## Arabidopsis thaliana At1g18270 Ketose-bisphosphate aldolase class-II family protein [AT1G18270]

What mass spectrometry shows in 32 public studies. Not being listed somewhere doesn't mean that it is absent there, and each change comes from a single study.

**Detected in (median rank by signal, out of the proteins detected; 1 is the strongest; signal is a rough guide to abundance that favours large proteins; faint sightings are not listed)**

  leaf epidermis (Arabidopsis thaliana with Fusarium graminearum); rank 410 of 3600 (1 study)
  leaf epidermis; rank 510 of 3700 (1 study)
  seed; rank 870 of 7800 (1 study)
  root; rank 1100 of 7100 (4 studies, 520 to 1300)
  whole plant; rank 1400 of 4600 (3 studies, 500 to 1400)
  seedling (Arabidopsis thaliana with Actinacidiphila cocklensis); rank 1200 of 2400 (1 study)
  seedling (Arabidopsis thaliana with Actinacidiphila bryophytorum); rank 1200 of 2400 (1 study)
  seedling; rank 1600 of 4100 (12 studies, middle half 1200 to 1700)
  dry seed; rank 1500 of 2800 (1 study)
  shoot; rank 2100 of 5000 (2 studies, 2000 to 2200)
  leaf; rank 1800 of 3000 (5 studies, 390 to 2000)
  mature pollen; rank 2500 of 3700 (1 study)

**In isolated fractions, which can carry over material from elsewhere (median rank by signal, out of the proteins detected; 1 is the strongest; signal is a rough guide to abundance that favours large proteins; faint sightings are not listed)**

  hypocotyl, cytosol; rank 190 of 2900 (1 study)
  seed, polysomes; rank 460 of 5300 (1 study)
  seed, monosomes; rank 730 of 6300 (1 study)
  cotyledon, soluble fraction; rank 420 of 1800 (1 study)

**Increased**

  bpg2-2 mutant vs wild type, in 3-day-old Arabidopsis thaliana seedlings: 1.7× (n=3)
  bpg2 mutant with heterozygous uS10c deletion vs wild type, in 3-day-old Arabidopsis thaliana seedlings: 2.1× (n=3)
  var1-1 mutant vs wild type, under cold stress at 12 °C, in whole Arabidopsis thaliana plants: 4.8× (n=3)
  carbon starvation vs control with carbon, in Arabidopsis thaliana Col-0 plants: 2.8× (n=4)
  carbon starvation vs control with carbon, in atg5 knockout, in Arabidopsis thaliana plants: 3.3× (n=4)
  carbon starvation vs control with carbon, in atg7 knockout, in Arabidopsis thaliana plants: 3.1× (n=4)
  carbon starvation vs control with carbon, in atg8 nine-gene mutant, in Arabidopsis thaliana plants: 2.9× (n=4)

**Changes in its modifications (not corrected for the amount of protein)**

  K250 ubiquitination (K-ε-GG) (AT1G18270): dexamethasone (10 µM, 6 h, VND7 induction) vs mock, in VND7-VP16-GR line, in 10-day-old Arabidopsis thaliana seedlings: quantified only in VND7 mock (n=4)